**Protein SERAC1 (Serac1) in Mus musculus**

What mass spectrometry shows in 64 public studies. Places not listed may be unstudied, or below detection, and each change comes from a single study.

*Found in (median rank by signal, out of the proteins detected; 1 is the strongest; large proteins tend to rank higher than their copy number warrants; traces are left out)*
- cardiomyocytes: #2300 of 5800 (2 studies, 1900 to 2600)
- dentate gyrus: #2500 of 4700 (1 study)
- thalamus: #3500 of 8800 (1 study)
- quadriceps muscle: #2600 of 4700 (2 studies, 2300 to 2900)
- heart left ventricle: #2600 of 4600 (2 studies, 2100 to 3100)
- right ventricle: #2900 of 4900 (2 studies, 2500 to 3300)
- prefrontal cortex: #3600 of 6300 (2 studies, 2700 to 4500)
- brain: #3900 of 7200 (12 studies, middle half 3200 to 4400)
- hypothalamus: #3900 of 7100 (3 studies, 3000 to 4900)
- heart: #3200 of 4900 (6 studies, 2500 to 4400)
- hippocampus: #3900 of 7000 (6 studies, 2500 to 4800)
- retina: #4100 of 7300 (1 study)
- primary neurons: #4600 of 9200 (1 study)
- cortical neurons: #4200 of 7300 (2 studies, 2800 to 5600)
- striatum: #4400 of 7800 (3 studies, 3500 to 4700)
- kidney: #4800 of 9000 (2 studies, 3000 to 6500)
- brown adipose tissue: #3900 of 6000 (3 studies, 2900 to 4700)
- hippocampal neurons: #4700 of 8000 (1 study)
- cerebellum: #4400 of 6800 (2 studies, 4300 to 4400)
- cerebral cortex: #4500 of 7100 (4 studies, 4500 to 4700)
- diaphragm: #4200 of 6100 (1 study)
- liver: #5100 of 7900 (5 studies, 740 to 6600)

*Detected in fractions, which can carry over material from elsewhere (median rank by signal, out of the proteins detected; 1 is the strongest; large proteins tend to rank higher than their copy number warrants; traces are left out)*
- heart, membranes: #1100 of 4900 (1 study)
- heart, mitochondria: #850 of 3000 (1 study)
- brown adipose tissue, mitochondria: #1200 of 4300 (1 study)

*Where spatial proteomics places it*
- mitochondrion: liver

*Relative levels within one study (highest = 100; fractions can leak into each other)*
- brain 100, kidney 55, liver 54

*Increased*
- Compound 27 Elovl1 inhibitor (7 days) vs vehicle [membrane fraction of bone marrow cells from INR leukemic mice co-cultured with bone marrow endothelial cells]: 1.8-fold (n=3)
- liver-specific Lonp1 knockout vs wild type [liver of mice]: 2.2-fold (n=3)
- zygotene vs leptotene spermatocytes [sorted male germ cells from mouse testis]: 2.2-fold (n=3)

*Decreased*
- diet-induced obesity (high-fat diet) vs normal chow control [brown adipose tissue of adult male C57BL/6J mice]: 1.9-fold (n=6)
- wild-type C. rodentium-attached cells (6 dpi) vs uninfected [EpCAM+ colonic epithelial cells sorted from distal colon of C57BL/6 mice]: 1.7-fold (n=3)
- CRM12 C. rodentium-attached cells (6 dpi) vs uninfected [EpCAM+ colonic epithelial cells sorted from distal colon of C57BL/6 mice]: 1.6-fold (n=3)
- heterozygous Chchd10 mutant knock-in vs wild type [heart tissue of mice]: 1.9-fold (n=4)
- wild-type Citrobacter rodentium infection vs uninfected [intestinal epithelial cells isolated from the colon of mice]: 1.5-fold (n=2)
- Pkp2 conditional knockout vs control [right ventricle of mice]: 2-fold (n=5)

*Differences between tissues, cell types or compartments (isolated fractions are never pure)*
- kidney vs brain [Mus musculus]: 1.8-fold lower (n=2)
- liver vs brain [Mus musculus]: 1.9-fold lower (n=2)